**MMP23B – Matrix metalloproteinase-23 in Homo sapiens**

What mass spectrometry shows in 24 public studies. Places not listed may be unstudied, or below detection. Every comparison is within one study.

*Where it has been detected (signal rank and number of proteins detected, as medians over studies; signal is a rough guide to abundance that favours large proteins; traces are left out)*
  small airway — no. 210 of 2600 (1 study)
  epithelium overlying fibroblastic foci — no. 290 of 2500 (1 study)
  fibroblastic foci — no. 320 of 2700 (1 study)
  thoracic aorta — no. 600 of 6800 (1 study)
  honeycomb cyst airway — no. 530 of 3500 (1 study)
  skull — no. 720 of 3300 (1 study)
  gastric tumor stroma — no. 620 of 1500 (1 study)
  amniotic fluid — no. 860 of 1700 (2 studies, 840 to 880)
  heart — no. 1500 of 4300 (2 studies, 1300 to 1700)
  gastric tumor tissue immune cells — no. 1000 of 1600 (1 study)
  aortic valve — no. 1500 of 3800 (1 study)
  iPSC-derived cardiomyocytes — no. 3500 of 11000 (1 study)
  iPSC-derived cardioids — no. 2300 of 4600 (1 study)
  occipital artery — no. 2500 of 4200 (1 study)
  lentoid bodies — no. 3600 of 8700 (1 study)
  urinary bladder — no. 2700 of 4600 (1 study)
  temporal artery — no. 2600 of 4200 (1 study)
  carotid atherosclerotic plaque — no. 2700 of 4400 (1 study)
  cardiac organoids — no. 3500 of 6600 (1 study)
  lung — no. 3300 of 5800 (3 studies, 1200 to 7100)
  SaOS-2 cells — no. 4700 of 7000 (1 study)

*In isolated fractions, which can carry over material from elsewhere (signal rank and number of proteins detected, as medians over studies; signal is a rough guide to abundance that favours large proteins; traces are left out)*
  lung, insoluble fraction — no. 380 of 1400 (1 study)

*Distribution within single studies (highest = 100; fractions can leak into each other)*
  gastric tumor stroma 100, gastric tumor tissue immune cells 47

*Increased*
  pro-fibrotic conditions (no bFGF, higher seeding density) vs control (bFGF) [decellularized extracellular matrix deposited by iPSC-derived cardiac fibroblasts]: 3.7× (n=3)
  day 60 vs day 5 of maturation, wild type [human iPSC-derived cardiomyocytes]: quantified only in WT day 60 flat (n=3)
  day 60 vs day 5 of maturation, cTnC D65A mutant [human iPSC-derived cardiomyocytes]: quantified only in D65A day 60 flat (n=3)

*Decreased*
  term vs second trimester gestation [extracellular vesicles isolated from human amniotic fluid]: 12× (n=6)

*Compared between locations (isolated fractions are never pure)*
  tumor cell regions vs cancer-associated fibroblast regions [Homo sapiens]: quantified only in CAFs (n=3)